Title: Homo sapiens Importin subunit alpha-3 (KPNA4) (entries 1 to 298 of 894)

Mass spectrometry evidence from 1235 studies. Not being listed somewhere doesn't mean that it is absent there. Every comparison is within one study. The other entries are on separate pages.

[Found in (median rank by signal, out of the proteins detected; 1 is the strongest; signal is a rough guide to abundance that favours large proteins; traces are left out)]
BT12 cells; #76 of 2400 (1 study)
cultured adipocytes; #380 of 6000 (1 study)
Huh7 cells (Homo sapiens with Zika virus); #230 of 1800 (1 study)
RCC4 cells; #440 of 6300 (1 study)
epithelial cells; #310 of 2900 (1 study)
BT40 cells; #410 of 4600 (1 study)
SCaBER cells; #460 of 5400 (1 study)
Mast97 cells; #580 of 8700 (1 study)
HEK293T cells (Homo sapiens with Severe acute respiratory syndrome coronavirus 2); #460 of 5200 (1 study)
MAST109 cells; #610 of 8700 (1 study)
KCNR cells; #640 of 8700 (1 study)
cultured breast cell line; #580 of 6900 (1 study)
Huh7 cells (Homo sapiens with Poliovirus); #300 of 1800 (1 study)
GAMG cells; #630 of 7000 (2 studies, 480 to 780)
SW1990 cells; #650 of 7000 (1 study)
dental pulp stem cells; #510 of 4400 (1 study)
lung microvascular endothelial cells; #530 of 4600 (1 study)
bronchial epithelial cells (Homo sapiens with Severe acute respiratory syndrome-related coronavirus); #580 of 5400 (1 study)
organotypic epidermis; #650 of 6700 (1 study)
bronchial epithelial cells (Homo sapiens with Severe acute respiratory syndrome coronavirus 2); #590 of 5400 (1 study)
Huh7 cells (Homo sapiens with Dengue virus); #340 of 1800 (1 study)
HT-1080 cells; #580 of 5000 (5 studies, 290 to 1500)
NT2-D1 cells; #570 of 4800 (1 study)
SaOS-2 cells; #690 of 7000 (1 study)
WPMY-1 cells; #460 of 3100 (1 study)
iPSC-derived myoblasts; #650 of 5700 (1 study)
imBMEP-A cells; #520 of 3500 (1 study)
KYSE-270 cells; #790 of 8300 (1 study)
trophectoderm-like cells; #810 of 8600 (1 study)
bladder cancer cell lines; #620 of 4900 (1 study)
glioma stem cells; #750 of 7000 (3 studies, 560 to 3000)
OV81.2 cells; #770 of 7200 (1 study)
bone marrow stromal stem cells; #560 of 3700 (1 study)
H4 cells; #660 of 5100 (1 study)
EGI-1 cells; #700 of 5800 (1 study)
bronchial epithelial cells; #560 of 3700 (3 studies, 460 to 1500)
cultured cancer cells; #870 of 8300 (1 study)
high-grade glioma; #650 of 4600 (1 study)
hematopoietic stem cells; #570 of 3500 (1 study)
pancreatic cancer cell lines; #580 of 3500 (1 study)
A549-hACE2 cells (Homo sapiens with Severe acute respiratory syndrome coronavirus 2); #810 of 6700 (1 study)
mature monocyte-derived dendritic cells (Homo sapiens with human herpesvirus 1); #610 of 3800 (1 study)
RPE1 cells; #620 of 3800 (4 studies, 250 to 850)
HK-2 cells; #680 of 4600 (2 studies, 670 to 700)
hTERT-BJ-5ta fibroblasts; #490 of 2300 (1 study)
Ishikawa cells; #640 of 3900 (1 study)
pluripotent stem cell-derived neurons; #660 of 4100 (1 study)
intestinal epithelial cell monolayers; #770 of 5500 (1 study)
lymphoma cell lines; #1000 of 9100 (1 study)
A549-hACE2 cells; #860 of 6700 (1 study)
LNCaP AI cells; #860 of 6700 (1 study)
PSN1 cells; #1000 of 8900 (1 study)
OVCAR-3 cells; #930 of 7300 (3 studies, 640 to 1600)
prostate cancer cells; #910 of 7100 (3 studies, 890 to 1700)
peripheral blood leukemia cells; #820 of 5600 (3 studies, 800 to 1000)
mature monocyte-derived dendritic cells (Homo sapiens with human herpesvirus 2); #680 of 3800 (1 study)
pancreatic cancer cells; #870 of 6300 (3 studies, 810 to 2500)
iPSC-derived cardiac cells; #920 of 6800 (1 study)
stem cell-derived cerebral organoids; #830 of 5600 (1 study)
neural stem cells; #1000 of 8400 (2 studies, 710 to 1300)
H1299 cells; #950 of 7300 (3 studies, 860 to 1700)
BLM cells; #980 of 7700 (1 study)
H1975 cells; #620 of 3000 (1 study)
BJ-5ta cells; #900 of 6400 (1 study)
endothelial cells; #740 of 4300 (1 study)
MNT-1 cells; #860 of 5800 (2 studies, 820 to 900)
Ewing sarcoma cells; #970 of 7300 (1 study)
DKFZ-BT40 cells; #860 of 5600 (1 study)
meibomian gland carcinoma cells; #700 of 3800 (1 study)
EA.hy926 cells; #1000 of 7900 (2 studies, 960 to 1100)
CD34+ hematopoietic stem/progenitor cells; #960 of 7000 (1 study)
A549-ACE2 cells (Homo sapiens with Severe acute respiratory syndrome coronavirus 2); #870 of 5700 (3 studies, 860 to 4200)
A549 cells (Homo sapiens with Influenza B virus); #850 of 5300 (1 study)
microglia; #1000 of 7200 (1 study)
SK-MEL-147 cells; #1000 of 8000 (1 study)
acute myeloid leukemia cells; #770 of 4300 (1 study)
glioblastoma stem cells; #640 of 2900 (2 studies, 520 to 760)
skin organoid epidermis; #990 of 7100 (1 study)
NCH82 cells; #600 of 2600 (1 study)
NLF cells; #710 of 3600 (1 study)
SU.86.86 cells; #1100 of 7900 (1 study)
SGBS preadipocytes; #610 of 2600 (1 study)
HMEC-1 cells; #690 of 3300 (1 study)
SW480 and SW620 cells; #720 of 3700 (1 study)
Mono-Mac-6 cells; #930 of 6000 (1 study)
BxPC-3 cells; #700 of 3300 (3 studies, 540 to 700)
NCI-H23 cells; #890 of 5400 (2 studies, 580 to 1200)
C-28/I2 cells; #760 of 3800 (1 study)
A549-ACE2 cells (Homo sapiens with Severe acute respiratory syndrome-related coronavirus); #930 of 5700 (1 study)
SW480 cells; #1000 of 6700 (8 studies, middle half 910 to 1100)
iPSC-derived astrocytes (Homo sapiens with JC polyomavirus); #1100 of 7600 (1 study)
myoblasts (Homo sapiens with Zika virus); #710 of 3300 (1 study)
NCI-H660 cells; #1200 of 9500 (1 study)
monocyte-derived mature dendritic cells (Homo sapiens with Human alphaherpesvirus 2); #780 of 3900 (1 study)
JeKo-1 cells; #930 of 5500 (1 study)
SK-BR-3 cells; #930 of 5600 (3 studies, 760 to 2000)
NBL-S cells; #780 of 3900 (1 study)
peripheral blood AML blasts; #940 of 5500 (1 study)
hippocampal graft (Homo sapiens with Mus musculus); #1100 of 7600 (1 study)
MM6 cells; #980 of 5900 (1 study)
OE33 cells; #870 of 4600 (2 studies, 520 to 1200)
QBI-293 cells; #1100 of 7000 (1 study)
A549-ACE2 cells; #950 of 5400 (2 studies, 910 to 980)
IMR-90 cells; #1100 of 7500 (1 study)
CD8+ CAR-T cells; #1000 of 6400 (1 study)
H441 cells; #1100 of 7600 (3 studies, 1000 to 2100)
tumor pericytes; #970 of 5600 (1 study)
A549 cells (Homo sapiens with Human adenovirus C serotype 5); #970 of 5600 (1 study)
SW1463 cells; #1200 of 8600 (1 study)
SEM cells; #1200 of 8100 (1 study)
iPS cells; #760 of 3400 (5 studies, 550 to 3000)
myoblasts; #760 of 3400 (1 study)
aortic smooth muscle cells; #950 of 5300 (1 study)
low-grade serous ovarian cancer cells; #770 of 3400 (1 study)
HFF-1 cells (Homo sapiens with Human betaherpesvirus 5); #940 of 5100 (1 study)
frontal lobe; #720 of 3000 (1 study)
U-87 MG cells; #950 of 5200 (4 studies, 630 to 1200)
H1688 cells; #620 of 2200 (1 study)
OMM2.5 cells; #770 of 3400 (1 study)
CHLA-266 cells; #700 of 2700 (1 study)
Tig120 fibroblasts; #790 of 3500 (1 study)
ECRF24 cells; #770 of 3300 (1 study)
HFF-1 cells; #920 of 4700 (4 studies, 900 to 3100)
EBC-1 cells; #950 of 5000 (2 studies, 870 to 1000)
OCI-Ly1 cells; #1200 of 7900 (1 study)
OV231 cells; #1100 of 7200 (1 study)
differentiated neural progenitor cells; #1000 of 5900 (1 study)
HCCLM3 cells; #1000 of 5800 (1 study)
lung endothelial cells; #1200 of 8500 (1 study)
Huh7 xenograft tumor (Homo sapiens with Mus musculus); #900 of 4400 (1 study)
Hs 578T cells; #1000 of 5600 (2 studies, 720 to 1300)
myocardium; #1100 of 6000 (1 study)
MIA PaCa-2 cells; #970 of 5100 (13 studies, middle half 740 to 1500)
skeletal muscle; #630 of 2100 (15 studies, middle half 550 to 1300)
iPSC-derived midbrain progenitor cells; #1100 of 6700 (1 study)
pancreatic stellate cells; #890 of 4200 (1 study)
brain endothelial cells; #1300 of 8500 (1 study)
1321N1 cells; #1400 of 11000 (1 study)
A431/CCKBR cells; #810 of 3500 (1 study)
H9 embryonic stem cells; #930 of 4600 (1 study)
hTERT RPE-1 cells; #1200 of 7100 (3 studies, 860 to 1800)
mammary xenograft tumor (Homo sapiens with Mus musculus); #1200 of 8100 (1 study)
H4 neuroglioma cells; #820 of 3500 (1 study)
A673 cells; #1100 of 5900 (2 studies, 660 to 1500)
patient-derived glioblastoma cells; #890 of 4100 (1 study)
Panc-1 cells; #1000 of 5300 (9 studies, middle half 680 to 1200)
HUVEC-CS cells; #1100 of 5900 (1 study)
keratinocytes; #900 of 4100 (6 studies, 610 to 1900)
HMC3 cells; #1300 of 8100 (2 studies, 1200 to 1300)
induced pluripotent stem cells; #1200 of 7200 (19 studies, middle half 870 to 1600)
MFM223 and MDA-MB-231 cells; #1200 of 6900 (1 study)
kidney endothelial cells; #1300 of 8500 (1 study)
liver metastasis; #1200 of 7000 (1 study)
ALL-SIL cells; #830 of 3300 (1 study)
Calu-3 cells (Homo sapiens with Severe acute respiratory syndrome coronavirus 2); #1200 of 7400 (4 studies, 940 to 1700)
143B cells; #980 of 4500 (1 study)
HaCaT cells; #910 of 3900 (7 studies, 670 to 3400)
SK-N-SH cells (Homo sapiens with Japanese encephalitis virus); #820 of 3200 (1 study)
monocyte-derived macrophages; #1000 of 5000 (8 studies, middle half 930 to 1500)
QH cells; #870 of 3500 (1 study)
blastocyst; #1100 of 5800 (1 study)
Ewing sarcoma xenograft tumors (Homo sapiens with Mus musculus); #1100 of 5600 (1 study)
KGN cells; #940 of 4100 (3 studies, 480 to 1200)
peripheral blood leukocytes; #930 of 4100 (1 study)
umbilical vein endothelial cells; #940 of 4100 (6 studies, 870 to 3200)
SK-N-SH cells (Homo sapiens with West Nile virus); #840 of 3200 (1 study)
memory T cells; #1100 of 5500 (1 study)
adipose-derived stem cells; #820 of 3100 (1 study)
right ventricle myocardium; #760 of 2600 (1 study)
MM.1S cells; #1100 of 5600 (8 studies, middle half 980 to 1700)
SU-DIPGXIII cells; #770 of 2600 (1 study)
WM239A cells; #1300 of 7200 (1 study)
K562 cells; #1200 of 5900 (23 studies, middle half 900 to 1500)
SK-N-SH cells; #870 of 3300 (1 study)
cortical neurons; #700 of 2200 (1 study)
MDA-MB-468 cells; #1100 of 5600 (5 studies, 620 to 2100)
NCI-H1650 cells; #870 of 3300 (1 study)
SW1710 cells; #760 of 2500 (1 study)
colon organoids; #1100 of 4800 (2 studies, 830 to 1300)
PC-3 cells; #1200 of 5800 (10 studies, middle half 960 to 1300)
CD4+ T cells; #1300 of 7700 (3 studies, 1100 to 3900)
Huh-7 Lunet cells; #790 of 2700 (1 study)
LOUCY cells; #920 of 3600 (1 study)
alveolar type 2 epithelial cells; #780 of 2600 (1 study)
bone marrow mesenchymal progenitor cells; #900 of 3500 (1 study)
neural stem cell spheroids; #790 of 2600 (1 study)
SIG-M5 cells; #1200 of 5800 (1 study)
skin fibroblasts; #980 of 4100 (9 studies, middle half 790 to 1300)
Panc 10.05 cells; #1100 of 5500 (1 study)
SUIT-2.028 cells; #640 of 1700 (1 study)
skeletal muscle fibers; #740 of 2300 (6 studies, 420 to 1400)
HBEC3-KT cells; #1100 of 4600 (1 study)
MelJuSo cells; #1100 of 5000 (2 studies)
interventricular septum; #1100 of 5400 (1 study)
HEL92.1.7 cells; #1200 of 5800 (1 study)
DKFZ-BT66 cells; #1200 of 5700 (1 study)
cortical organoids; #1100 of 4800 (5 studies, 760 to 2500)
circulating osteoprogenitor cells; #830 of 2900 (1 study)
brain organoids (Homo sapiens with Oropouche virus); #1100 of 5200 (1 study)
hESC-derived organoids; #1300 of 7200 (1 study)
cardiac endothelial cells; #1400 of 8400 (1 study)
RS4;11 cells; #1200 of 5800 (1 study)
OCI-AML3 cells; #1000 of 4300 (3 studies, 680 to 1100)
SK-MEL-28 cells; #1300 of 7000 (2 studies, 1200 to 1500)
CD34+ bone marrow cells; #1000 of 4100 (1 study)
left atrium; #1200 of 5300 (1 study)
A431 cells; #1200 of 6200 (4 studies, 930 to 1700)
aortic endothelial cells; #1200 of 6100 (2 studies, 1100 to 1400)
Caki-2 cells; #910 of 3300 (1 study)
monocyte-derived mature dendritic cells (Homo sapiens with Human alphaherpesvirus 1); #1000 of 3900 (1 study)
HFF-1 cells (Homo sapiens with Monkeypox virus); #880 of 3000 (1 study)
CCRF-CEM cells; #970 of 3600 (1 study)
AC16 cells (Homo sapiens with Severe acute respiratory syndrome coronavirus 2); #1100 of 4400 (1 study)
ACHN cells; #950 of 3400 (1 study)
brown adipocytes; #900 of 3100 (1 study)
cerebral organoids; #1200 of 5700 (8 studies, middle half 950 to 2100)
NCI-H1975 cells; #1200 of 5500 (2 studies, 940 to 1500)
liver endothelial cells; #1500 of 8400 (1 study)
N/TERT keratinocytes; #1100 of 4700 (1 study)
THP-1 cells (Homo sapiens with Semliki Forest virus); #1100 of 4900 (1 study)
U251 cells; #1200 of 5400 (3 studies, 560 to 3700)
naive T cells; #1200 of 5400 (1 study)
U2OS cells; #1200 of 5000 (19 studies, middle half 730 to 2000)
iPSC-derived cardiomyocytes; #1300 of 6000 (7 studies, 860 to 1700)
blood outgrowth endothelial cells; #1500 of 8300 (1 study)
DLD-1 cells; #1000 of 3800 (9 studies, middle half 980 to 1100)
P12-ICHIKAWA cells; #950 of 3300 (1 study)
mesenchymal stem cells; #1100 of 4800 (4 studies, 760 to 1800)
A375R cells; #1200 of 5600 (1 study)
right atrium; #1200 of 5200 (2 studies, 1100 to 1300)
LS174T cells; #1100 of 4700 (2 studies, 980 to 1300)
gastric cancer cell lines; #1400 of 7500 (1 study)
A549 cells (Homo sapiens with Severe acute respiratory syndrome coronavirus 2); #1100 of 4100 (4 studies, 560 to 1800)
OCI-AML5 cells; #1300 of 5900 (1 study)
iPSC-derived neurons; #1400 of 6800 (6 studies, 1000 to 3100)
HFFF-TERT fibroblasts (Homo sapiens with human cytomegalovirus); #1300 of 5800 (1 study)
MD55A3 cells; #1500 of 7700 (1 study)
exocrine pancreas parenchyma; #820 of 2500 (1 study)
KARPAS-45 cells; #960 of 3400 (1 study)
SUIT-2 cells; #800 of 2300 (2 studies, 680 to 920)
Caki-1 cells; #800 of 2300 (2 studies, 740 to 870)
enteroids; #1300 of 6300 (1 study)
A549 cells; #1300 of 6300 (28 studies, middle half 1100 to 1900)
THP-1 cells (Homo sapiens with Mycobacterium marinum); #930 of 3100 (1 study)
colorectal cancer organoids; #1300 of 6200 (3 studies, 920 to 4000)
HK-2 cells (Homo sapiens with Severe acute respiratory syndrome coronavirus 2); #1100 of 4300 (1 study)
NB4 cells; #1200 of 4900 (2 studies, 1100 to 1200)
ovarian tumor; #1500 of 7300 (3 studies, 1100 to 1600)
SW620 cells; #1400 of 6500 (5 studies, 1100 to 2500)
SCC61 cells; #980 of 3300 (1 study)
KBM-7 cells; #1500 of 7500 (1 study)
UM-UC-3 cells; #1100 of 4100 (2 studies, 1000 to 1200)
LM2 cells; #1500 of 7400 (1 study)
OECM-1 cells; #1400 of 6700 (1 study)
RPTEC/TERT1 cells; #990 of 3300 (2 studies, 910 to 1100)
COR-L24 cells; #1600 of 8500 (1 study)
HEK293 cells; #1300 of 5900 (46 studies, middle half 990 to 1900)
KM12 cells; #1400 of 6700 (1 study)
monocyte-derived mature dendritic cells; #1100 of 3900 (1 study)
myospheres; #860 of 2500 (1 study)
SW48 cells; #1000 of 3400 (1 study)
olfactory bulb; #910 of 2700 (1 study)
VM-Cub-1 cells; #850 of 2400 (1 study)
Huh1 cells; #1300 of 5900 (2 studies, 1100 to 1600)
HSB-2 cells; #1000 of 3300 (1 study)
colon goblet cells; #1400 of 6800 (1 study)
DU145 cells; #1400 of 6200 (2 studies, 1300 to 1500)
IMR-32 cells; #990 of 3200 (1 study)
SK-MEL-239 cells; #1200 of 4700 (1 study)
THP-1 macrophages; #1200 of 4800 (8 studies, middle half 1200 to 1400)
placenta barrier model; #1500 of 7000 (1 study)
lens; #520 of 880 (2 studies, 360 to 680)
LS180 cells; #1800 of 11000 (1 study)
HMy2.C1R cells; #1600 of 7700 (1 study)
SCC13 cells; #1200 of 4400 (1 study)
stem cell-derived cardiomyocyte aggregates; #1100 of 4000 (1 study)
MOLM-13 cells; #1200 of 4800 (4 studies, 630 to 2900)
AMO-1 cells; #1300 of 5300 (1 study)
fibroblasts (Homo sapiens with Murine respirovirus); #1500 of 7300 (1 study)
HPAC cells; #870 of 2400 (3 studies, 720 to 880)
451Lu cells; #1100 of 4000 (1 study)
colon mucosa; #1100 of 3700 (4 studies, 890 to 1900)
CHP-212 cells; #780 of 1900 (1 study)
1411H cells; #820 of 2100 (1 study)
valve interstitial cells; #1600 of 7600 (1 study)
PL-21 cells; #1400 of 5700 (1 study)
ML-2 cells; #1400 of 5800 (1 study)
mature monocyte-derived dendritic cells; #1100 of 3800 (1 study)
ERα-CALUX cells; #1200 of 4700 (1 study)
melanoma; #1500 of 7300 (3 studies, 1400 to 2500)
cancer-associated fibroblasts; #1500 of 6700 (2 studies, 1200 to 1800)
HL-60 cells; #1200 of 4600 (6 studies, 690 to 1900)
naive pluripotent stem cells; #1200 of 4300 (1 study)
KG-1 cells; #1400 of 6000 (1 study)
PEER cells; #1100 of 3400 (1 study)
UT-7 cells; #1400 of 5900 (1 study)
foreskin fibroblasts; #1000 of 3000 (3 studies, 890 to 2700)
BJ fibroblasts; #910 of 2500 (1 study)